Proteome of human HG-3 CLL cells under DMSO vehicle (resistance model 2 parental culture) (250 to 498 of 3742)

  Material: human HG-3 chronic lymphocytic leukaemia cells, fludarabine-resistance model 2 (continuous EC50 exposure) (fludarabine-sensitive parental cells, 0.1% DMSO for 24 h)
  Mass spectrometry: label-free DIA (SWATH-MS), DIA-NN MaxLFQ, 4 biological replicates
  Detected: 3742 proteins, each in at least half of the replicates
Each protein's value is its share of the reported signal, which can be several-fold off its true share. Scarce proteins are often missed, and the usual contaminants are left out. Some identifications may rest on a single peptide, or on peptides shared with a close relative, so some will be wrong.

Rank	Gene	Protein id	Abundance (ppm)	Seen in
250	YBX1	P67809	830	4/4
251	COX4I1	P13073	820	4/4
252	TLN1	Q9Y490	820	4/4
253	MYO1G	B0I1T2	820	4/4
254	RPL17	P18621	820	4/4
255	ARPC1B	O15143	820	4/4
256	HMGB3	O15347	810	4/4
257	SERPINB9	P50453	810	4/4
258	SND1	Q7KZF4	810	4/4
259	DDX3X	O00571	810	4/4
260	GNAI2	P04899	800	4/4
261	EIF4G1	Q04637	800	4/4
262	POLR2B	P30876	800	4/4
263	DDX5	P17844	790	4/4
264	ICAM3	P32942	790	4/4
265	PABPC4	Q13310	790	4/4
266	RPS13	P62277	790	4/4
267	GMPS	P49915	780	4/4
268	ALDOC	P09972	780	4/4
269	MCM7	P33993	780	4/4
270	RPL27A	P46776	780	4/4
271	PTGES3	Q15185	780	4/4
272	TARS1	P26639	780	4/4
273	HSPH1	Q92598	770	4/4
274	CNDP2	Q96KP4	770	4/4
275	YWHAZ	P63104	770	4/4
276	ATXN2L	Q8WWM7	770	4/4
277	PSMA2	P25787	770	4/4
278	NASP	P49321	770	4/4
279	PRPF19	Q9UMS4	760	4/4
280	HSPB1	P04792	760	4/4
281	EIF2S1	P05198	750	4/4
282	RBM10	P98175	750	4/4
283	PPIB	P23284	750	4/4
284	SF3B2	Q13435	750	4/4
285	TSFM	P43897	750	4/4
286	COX5A	P20674	750	4/4
287	CDC37	Q16543	740	4/4
288	RBM14	Q96PK6	740	4/4
289	FKBP4	Q02790	740	4/4
290	MX1	P20591	740	4/4
291	MCM3	P25205	740	4/4
292	LRRC59	Q96AG4	740	4/4
293	MAT2A	P31153	740	4/4
294	TRAP1	Q12931	740	4/4
295	MATR3	P43243	740	4/4
296	RPL19	P84098	730	4/4
297	MCM6	Q14566	730	4/4
298	NAP1L4	Q99733	730	4/4
299	SOD1	P00441	730	4/4
300	CAP1	Q01518	730	4/4
301	RPN1	P04843	720	4/4
302	TTC4	O95801	720	4/4
303	NACA	E9PAV3	720	4/4
304	ENO3	P13929	720	3/4
305	MCM4	P33991	720	4/4
306	SRI	P30626	710	4/4
307	RPS26	P62854	710	4/4
308	DDOST	P39656	710	4/4
309	FCER2	P06734	710	4/4
310	RPL23A	P62750	710	4/4
311	UBE2V1	Q13404	710	4/4
312	BSG	P35613	700	4/4
313	ARPC2	O15144	700	4/4
314	SRSF6	Q13247	700	4/4
315	GARS1	P41250	690	4/4
316	SF1	Q15637	690	4/4
317	COX7A2	P14406	690	4/4
318	VPS33A	Q96AX1	690	4/4
319	PRKDC	P78527	690	4/4
320	RALY	Q9UKM9	680	4/4
321	RPL18A	Q02543	680	4/4
322	HSPA4	P34932	680	4/4
323	COPA	P53621	680	4/4
324	RPS7	P62081	680	4/4
325	RPL36	Q9Y3U8	670	4/4
326	PDIA4	P13667	670	4/4
327	DLST	P36957	670	4/4
328	PSMB2	P49721	670	4/4
329	HCLS1	P14317	670	4/4
330	DDX21	Q9NR30	670	4/4
331	EIF3A	Q14152	670	4/4
332	PDCD5	O14737	670	4/4
333	RPL5	P46777	660	4/4
334	PSMB1	P20618	660	4/4
335	SFXN1	Q9H9B4	660	4/4
336	LRPPRC	P42704	660	4/4
337	AHNAK	Q09666	660	4/4
338	RPL23	P62829	660	4/4
339	FH	P07954	660	4/4
340	SNRPD2	P62316	660	4/4
341	EEF1G	P26641	660	4/4
342	PFDN2	Q9UHV9	660	4/4
343	SUPT16H	Q9Y5B9	660	4/4
344	RUVBL2	Q9Y230	660	4/4
345	ATP5MF	P56134	650	4/4
346	VDAC3	Q9Y277	650	4/4
347	PSMA4	P25789	650	4/4
348	PSMB7	Q99436	650	4/4
349	RHOA	P61586	650	4/4
350	CUTA	O60888	650	4/4
351	DPYSL2	Q16555	650	4/4
352	SNRPA1	P09661	650	4/4
353	MACROH2A1	O75367	650	4/4
354	RARS1	P54136	650	4/4
355	ARPC5L	Q9BPX5	650	4/4
356	APRT	P07741	630	4/4
357	ARCN1	P48444	630	4/4
358	FUS	P35637	630	4/4
359	ALMS1	Q8TCU4	630	4/4
360	DDX1	Q92499	630	4/4
361	PSMA3	P25788	620	4/4
362	ACO2	Q99798	620	4/4
363	BLMH	Q13867	620	4/4
364	ACAT1	P24752	620	4/4
365	COPB2	P35606	620	4/4
366	HNRNPA0	Q13151	620	4/4
367	IARS1	P41252	620	4/4
368	NAMPT	P43490	620	4/4
369	YARS1	P54577	620	4/4
370	EFHD2	Q96C19	620	4/4
371	VARS1	P26640	620	4/4
372	CAPRIN1	Q14444	620	4/4
373	BIRC6	Q9NR09	610	4/4
374	NDUFV2	P19404	610	4/4
375	PFN2	P35080	610	4/4
376	MS4A1	P11836	600	4/4
377	PUF60	Q9UHX1	600	4/4
378	GSPT1	P15170	600	4/4
379	TXNL1	O43396	600	4/4
380	ACTN4	O43707	600	4/4
381	MARS1	P56192	590	4/4
382	BZW1	Q7L1Q6	590	4/4
383	IMMT	Q16891	590	4/4
384	SEPTIN7	Q16181	590	4/4
385	SRSF1	Q07955	590	4/4
386	EIF3F	O00303	590	4/4
387	HNRNPA1	P09651	590	4/4
388	DLAT	P10515	590	4/4
389	IPO5	O00410	590	4/4
390	MTDH	Q86UE4	590	4/4
391	COPZ1	P61923	590	4/4
392	SRSF2	Q01130	590	4/4
393	HPRT1	P00492	580	4/4
394	NUDC	Q9Y266	580	4/4
395	EWSR1	Q01844	580	4/4
396	SRSF7	Q16629	580	4/4
397	LYPLA1	O75608	570	4/4
398	TBCA	O75347	570	4/4
399	ATP5ME	P56385	570	4/4
400	SLC3A2	P08195	570	4/4
401	ATP5F1C	P36542	570	4/4
402	DDX6	P26196	570	4/4
403	DDB1	Q16531	570	4/4
404	PSME2	Q9UL46	560	4/4
405	PSAT1	Q9Y617	560	4/4
406	DDX39B	Q13838	560	4/4
407	RTCB	Q9Y3I0	560	4/4
408	SRM	P19623	560	4/4
409	RAD23B	P54727	560	4/4
410	PSIP1	O75475	560	4/4
411	UQCRC2	P22695	560	4/4
412	CAD	P27708	560	4/4
413	PSMD14	O00487	560	4/4
414	SPTAN1	Q13813	560	4/4
415	KHDRBS1	Q07666	560	4/4
416	G3BP1	Q13283	560	4/4
417	PDCD4	Q53EL6	550	4/4
418	DHX15	O43143	550	4/4
419	RPS17	P08708	550	4/4
420	GRHPR	Q9UBQ7	550	4/4
421	TXNDC17	Q9BRA2	550	4/4
422	PDLIM1	O00151	550	4/4
423	NME1	P15531	550	4/4
424	DLD	P09622	540	4/4
425	STAT1	P42224	540	4/4
426	PRKCSH	P14314	540	4/4
427	EIF3E	P60228	540	4/4
428	RNPS1	Q15287	540	4/4
429	PSMA6	P60900	540	4/4
430	BANF1	O75531	540	4/4
431	GANAB	Q14697	530	4/4
432	GSR	P00390	530	4/4
433	HNRNPUL1	Q9BUJ2	530	4/4
434	USP34	Q70CQ2	530	4/4
435	EIF3L	Q9Y262	530	4/4
436	SARNP	P82979	520	4/4
437	PAFAH1B2	P68402	520	4/4
438	SEC61B	P60468	520	4/4
439	COX7C	P15954	520	4/4
440	HLA-DQB1	P01920	520	4/4
441	UPF1	Q92900	510	4/4
442	BASP1	P80723	510	4/4
443	PSMD6	Q15008	510	4/4
444	SNRPF	P62306	510	4/4
445	NOLC1	Q14978	510	4/4
446	MAP4	P27816	510	4/4
447	QARS1	P47897	510	4/4
448	RCC1	P18754	510	4/4
449	CPOX	P36551	510	4/4
450	EFTUD2	Q15029	510	4/4
451	CORO1C	Q9ULV4	500	4/4
452	STIP1	P31948	500	4/4
453	ENTPD1	P49961	500	4/4
454	SPTBN1	Q01082	500	4/4
455	ACADM	P11310	490	4/4
456	PCMT1	P22061	490	4/4
457	BUB3	O43684	490	4/4
458	ACLY	P53396	490	4/4
459	AIMP1	Q12904	490	4/4
460	EIF3I	Q13347	490	4/4
461	RBMX	P38159	490	4/4
462	ALDH18A1	P54886	490	4/4
463	VPS35	Q96QK1	490	4/4
464	PSMB3	P49720	490	4/4
465	GOT1	P17174	490	4/4
466	HADH	Q16836	490	4/4
467	USP5	P45974	480	4/4
468	CASP1	P29466	480	4/4
469	DNAJC2	Q99543	480	4/4
470	TNPO1	Q92973	480	4/4
471	GLS	O94925	480	4/4
472	PTPN6	P29350	480	4/4
473	DBI	P07108	480	4/4
474	TANGO2	Q6ICL3	480	4/4
475	EZR	P15311	480	4/4
476	RPL10	P27635	480	4/4
477	HNRNPC	P07910	480	4/4
478	ETFB	P38117	480	4/4
479	PCBP1	Q15365	470	4/4
480	ATP5PD	O75947	470	4/4
481	POGZ	Q7Z3K3	470	4/4
482	BTF3	P20290	470	4/4
483	GRAP2	O75791	470	4/4
484	PABPN1	Q86U42	470	4/4
485	CSK	P41240	470	4/4
486	YWHAQ	P27348	460	4/4
487	RAD1	O60671	460	3/4
488	BCAP31	P51572	460	4/4
489	ALDH2	P05091	460	3/4
490	SRRT	Q9BXP5	460	4/4
491	JPT2	Q9H910	460	4/4
492	PSMC3	P17980	460	4/4
493	YWHAH	Q04917	460	4/4
494	EHD4	Q9H223	460	4/4
495	PSMD13	Q9UNM6	460	4/4
496	PFDN1	O60925	460	4/4
497	DEK	P35659	460	4/4
498	PDAP1	Q13442	460	4/4